== dCMP ==

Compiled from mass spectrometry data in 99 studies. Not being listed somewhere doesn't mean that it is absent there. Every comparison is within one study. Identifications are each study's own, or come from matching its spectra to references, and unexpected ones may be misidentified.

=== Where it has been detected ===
  infected red blood cells (Plasmodium falciparum with Homo sapiens); 11 studies
  feces (Homo sapiens); 5 studies
  cecal contents (Mus musculus); 4 studies
  liver (Mus musculus); 4 studies
  cultured cells (Escherichia coli); 3 studies
  heart (Mus musculus); 3 studies
  spleen (Mus musculus); 3 studies
  stomach cancer cell lines (Homo sapiens); 2 studies
  thyroid cancer cells (Homo sapiens); 2 studies
  urinary tract cancer cells (Homo sapiens); 2 studies
  blood plasma (Homo sapiens); 2 studies
  lung (Mus musculus); 2 studies
  blood plasma (Mus musculus); 2 studies
  cecum (Mus musculus); 2 studies
  cerebral cortex (Mus musculus); 2 studies
  kidney (Mus musculus); 2 studies
  colon contents (Mus musculus); 2 studies
  liver (Rattus norvegicus); 2 studies
  right ventricle (Rattus norvegicus); 2 studies
  cultured cells (Saccharomyces cerevisiae); 2 studies
  feces (microbial community with Mus musculus); 2 studies
  merozoites (Babesia divergens); 1 study
  mother bulb (Corydalis yanhusuo); 1 study
  larva (Danio rerio); 1 study
  whole body (Drosophila melanogaster); 1 study
  whole body (Drosophila pseudoobscura); 1 study
  whole body (Drosophila simulans); 1 study
  autonomic ganglia cancer cell lines (Homo sapiens); 1 study
  biliary tract cancer cell lines (Homo sapiens); 1 study
  bone cancer cell lines (Homo sapiens); 1 study
  breast cancer cell lines (Homo sapiens); 1 study
  central nervous system cancer cell lines (Homo sapiens); 1 study
  endometrium cancer cell lines (Homo sapiens); 1 study
  haematopoietic and lymphoid cancer cell lines (Homo sapiens); 1 study
  kidney cancer cell lines (Homo sapiens); 1 study
  large intestine cancer cell lines (Homo sapiens); 1 study
  liver cancer cell lines (Homo sapiens); 1 study
  lung cancer cell lines (Homo sapiens); 1 study
  esophagus cancer cell lines (Homo sapiens); 1 study
  ovary cancer cell lines (Homo sapiens); 1 study
  pancreas cancer cell lines (Homo sapiens); 1 study
  pleura cancer cell lines (Homo sapiens); 1 study
  prostate cancer cell lines (Homo sapiens); 1 study
  salivary gland cancer cell lines (Homo sapiens); 1 study
  skin cancer cell lines (Homo sapiens); 1 study
  soft tissue cancer cell lines (Homo sapiens); 1 study
  upper aerodigestive tract cancer cell lines (Homo sapiens); 1 study
  pancreas (Homo sapiens); 1 study
  prostate (Homo sapiens); 1 study
  neuroblastoma cell lines (Homo sapiens); 1 study
  osteosarcoma cell lines (Homo sapiens); 1 study
  ovarian cancer cell lines (Homo sapiens); 1 study
  pancreatic cancer cell lines (Homo sapiens); 1 study
  soft tissue sarcoma cells (Homo sapiens); 1 study
  upper aerodigestive cancer cells (Homo sapiens); 1 study
  MCF-7 cells (Homo sapiens); 1 study
  red blood cells (Homo sapiens); 1 study
  induced neurons (Homo sapiens); 1 study
  U2OS cells (Homo sapiens); 1 study
  neutrophils (Homo sapiens); 1 study
  ICC21 cells (Homo sapiens); 1 study
  cerebrospinal fluid (Homo sapiens); 1 study
  blood serum (Homo sapiens); 1 study
  multiple myeloma cells (Homo sapiens); 1 study
  xenograft tumor (Homo sapiens with Mus musculus); 1 study
  HEK293 cells (Homo sapiens); 1 study
  MIA PaCa-2 cells (Homo sapiens); 1 study
  blood (Homo sapiens); 1 study
  A375 cells (Homo sapiens); 1 study
  A375-VR cells (Homo sapiens); 1 study
  A-498 cells (Homo sapiens); 1 study
  UMRC-2 cells (Homo sapiens); 1 study
  UMRC-6 cells (Homo sapiens); 1 study
  neural progenitor cells (Homo sapiens); 1 study
  iPSC-derived forebrain neurons (Homo sapiens); 1 study
  iPSC-derived forebrain excitatory neurons (Homo sapiens); 1 study
  MDA-MB-231 cells (Homo sapiens); 1 study
  PC-3 cells (Homo sapiens); 1 study
  induced pluripotent stem cells (Mus musculus); 1 study
  embryonic stem cells (Mus musculus); 1 study
  small intestine contents (Mus musculus); 1 study
  podocytes (Mus musculus); 1 study
  stress erythroid progenitors (Mus musculus); 1 study
  duodenum (Mus musculus); 1 study
  hematopoietic stem and progenitor cells (Mus musculus); 1 study
  spleen B cells (Mus musculus); 1 study
  urine (Mus musculus); 1 study
  tumor-associated myeloid cells (Mus musculus); 1 study
  hippocampus (Mus musculus); 1 study
  cultured kidney cells (Mus musculus); 1 study
  bone marrow-derived macrophages (Mus musculus); 1 study
  frontal cortex (Mus musculus); 1 study
  colon mucosa (Mus musculus); 1 study
  brain (Mus musculus); 1 study
  thymus (Mus musculus); 1 study
  pancreas (Mus musculus); 1 study
  proximal small intestine contents (Mus musculus); 1 study
  mid small intestine contents (Mus musculus); 1 study
  distal small intestine contents (Mus musculus); 1 study
  white adipose tissue (Mus musculus); 1 study
  HY15549 cells (Mus musculus); 1 study
  skeletal muscle (Mus musculus); 1 study
  rumen fluid (Ovis aries); 1 study
  infected red blood cells (Plasmodium falciparum); 1 study
  cultured cells (Porphyromonas gingivalis); 1 study
  fruit (Prunus armeniaca); 1 study
  hippocampus (Rattus norvegicus); 1 study
  lung (Rattus norvegicus); 1 study
  INS-1 832/13 cells (Rattus norvegicus); 1 study
  cultured cells (Salmonella enterica subsp. enterica serovar Typhimurium); 1 study
  whole tadpole (Xenopus tropicalis); 1 study
  small intestine contents (microbial community with Mus musculus); 1 study
  cecal microbiota (microbial community); 1 study
  feces (microbial community with Homo sapiens); 1 study
  lake water column (microbial community); 1 study

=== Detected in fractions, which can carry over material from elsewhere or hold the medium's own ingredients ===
  cultured cells, culture medium (Acutalibacter muris); 1 study
  cultured cells, culture medium (Akkermansia muciniphila); 1 study
  cultured cells, culture medium (Bacteroides caecimuris); 1 study
  cultured cells, culture medium (Bifidobacterium animalis); 1 study
  cultured cells, culture medium (Blautia coccoides); 1 study
  cultured cells, culture medium (Clostridium innocuum); 1 study
  cultured cells, culture medium (Enterococcus faecalis); 1 study
  cultured cells, culture medium (Muribaculum intestinale); 1 study
  cultured cells, culture medium (Turicimonas muris); 1 study
  cultured cells, culture medium (Veillonella parvula); 1 study

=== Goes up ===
  bone marrow-derived macrophages from C57BL/6J mice; IL-4 (20 ng/ml, 16 h) vs untreated, in wild-type: 1.9× (n=4)
  Salmonella Typhimurium ATCC 14028 cells grown in Luria-Bertani medium; LPM 20 h vs LPM 4 h: 2.9× (n=3)
  culture supernatant of Clostridium innocuum grown anaerobically in modified BHI broth vs uninoculated modified BHI broth processed like culture supernatants; Clostridium innocuum culture vs uninoculated medium: 4.4× (n=4)
  culture supernatant of Enterococcus faecalis grown anaerobically in modified BHI broth vs uninoculated modified BHI broth processed like culture supernatants; Enterococcus faecalis culture vs uninoculated medium: 2.3× (n=4)
  mouse HY15549 iSNAT2 KPC pancreatic cancer cells (endogenous Slc38a2 deleted, dox-inducible human SLC38A2); SNAT2 knockout (no doxycycline) vs SNAT2 re-expressed (doxycycline): 6.9× (n=5)
  trophozoite-stage Plasmodium falciparum-infected human red blood cells; atovaquone (10x IC50, 2.5 h) vs untreated, drug-sensitive D6 strain: 1.7× (n=3)
  magnetically enriched Plasmodium falciparum 3D7-infected human red blood cells in culture; MMV019721 (10x IC50, 2.5 h) vs untreated: 1.6× (n=6)
  iPSC-derived forebrain excitatory neurons differentiated in culture for 4 weeks; Fragile X syndrome vs CRISPR-corrected isogenic control: 3.1× (n=5)
  kidneys of newborn (P0) mice; nephron progenitor Tsc1 knockout vs wild type, both vehicle: 1.7× (n=7)
  mother bulbs of field-grown Corydalis yanhusuo; maturity period vs expansion period: 3.6× (n=3)
  differentiated mouse podocyte cell line cells; Tug1 knockdown vs pLKO control: 2× (n=3)
  right ventricular free wall of adult male rats; monocrotaline with vehicle vs control: 1.6× (n=10)
  cooked pectoralis profundus muscle of Black Angus cattle; pasture-finished vs grain-finished: 2.1× (n=18)
  son bulbs of field-grown Corydalis yanhusuo; maturity period vs expansion period: 7.2× (n=3)
  human U2OS osteosarcoma cells; etoposide (3 h, no release) vs untreated: 1.6× (n=3)

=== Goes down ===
  cecal contents of 129S1/SvImJ mice; vancomycin vs placebo, both on high-fat diet: 3.8× (n=4)
  luminal contents of the cecum of C57BL/6 mice; amoxicillin vs vehicle: 6× (n=6)
  Salmonella Typhimurium ATCC 14028 cells grown in Luria-Bertani medium; LPM virulence-inducing medium (4 h) vs LB rich medium: 2× (n=3)
  luminal contents of the distal small intestine of C57BL/6 mice; amoxicillin vs vehicle: 18× (n=6)
  stool of mice; 11 Gy irradiation vs not irradiated, both after saline infusion: 41× (n=4)
  purified 3D7 Plasmodium falciparum-infected human red blood cells; TCMDC-124553 (10x IC50, 2.5 h) vs no drug: 1.6× (n=3)
  kidneys of newborn (P0) mice; prenatal rapamycin vs vehicle in Tsc1 knockout: 2.5× (n=5)
  whole 7-day-old zebrafish larvae; ndufs2-/- vs wild type: 2.6× (n=3)
  luminal contents of the mid small intestine of C57BL/6 mice; amoxicillin vs vehicle: 6.5× (n=6)
  neutrophils isolated from human blood; severe vs mild COVID-19: 2.4× (n=26)
  differentiated mouse podocyte cell line cells; Pgc1-alpha overexpression vs Tug1 knockdown alone: 2.4× (n=3)
  right ventricular free wall of adult male rats; SC144 vs vehicle, both in monocrotaline rats: 1.5× (n=10)
  splenic B cells isolated from mice; SCAP knockout vs wild type, anti-CD40 24 h: 1.6× (n=4)

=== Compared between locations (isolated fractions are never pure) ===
  Corydalis yanhusuo; son bulb vs mother bulb, expansion period: 24× lower (n=3)